Title: cisd-3.2 (CDGSH Iron Sulfur Domain protein homolog), Caenorhabditis elegans

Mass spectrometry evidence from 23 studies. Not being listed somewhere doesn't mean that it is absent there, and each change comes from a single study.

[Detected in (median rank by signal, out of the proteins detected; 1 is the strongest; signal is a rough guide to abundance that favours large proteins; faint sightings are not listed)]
* whole body: #730 of 5100 (5 studies, 410 to 980)
* dauer larva: #760 of 3100 (1 study)
* larva: #800 of 3300 (1 study)
* whole organism: #1100 of 4500 (5 studies, 740 to 1900)
* L4 larva: #680 of 1700 (1 study)
* whole animal: #1200 of 5000 (3 studies, 810 to 1300)
* intestine: #800 of 2100 (1 study)
* whole worm: #670 of 1400 (1 study)
* gonad: #960 of 2500 (1 study)
* adult worm: #900 of 2100 (1 study)
* young adult: #1600 of 5200 (2 studies, 1400 to 1900)

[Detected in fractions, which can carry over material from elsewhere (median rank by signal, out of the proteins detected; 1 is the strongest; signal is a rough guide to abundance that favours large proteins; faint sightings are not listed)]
* whole animal, polysomes: #530 of 2900 (1 study)
* whole animal, insoluble fraction: #910 of 3900 (1 study)

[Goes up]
* whole adult C. elegans worms | daf-2(e1370) vs wild type, both at day 15 of adulthood | 2.9× (n=4)

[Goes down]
* single whole adult Caenorhabditis elegans worms | adult day 10 vs adult day 1 | 1.6× (n=10)
* single whole adult Caenorhabditis elegans worms | adult day 10 vs adult day 5 | 1.7× (n=10)
* insoluble protein aggregates from Caenorhabditis elegans | day 6 vs day 0, wild type | 4× (n=3)
* insoluble fraction of lysate from non-synchronized hsp-17 deletion Caenorhabditis elegans heated at 37 °C | added Sip1 vs no added chaperone | 1.8× (n=4)
* whole adult C. elegans worms | day 15 vs day 1 of adulthood, wild type | 2.3× (n=4)

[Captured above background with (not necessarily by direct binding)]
* anti-GFP immunoprecipitates from Caenorhabditis elegans animals | ENDU-2::EGFP pull-down vs control pull-down | quantified only in ENDU-2 IP (n=2)

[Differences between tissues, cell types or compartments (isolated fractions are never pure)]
* Caenorhabditis elegans | gonad vs intestine, tissue pooled from five worms | 3.4× lower (n=4)
* Caenorhabditis elegans | gonad vs intestine | 2.2× lower (n=3)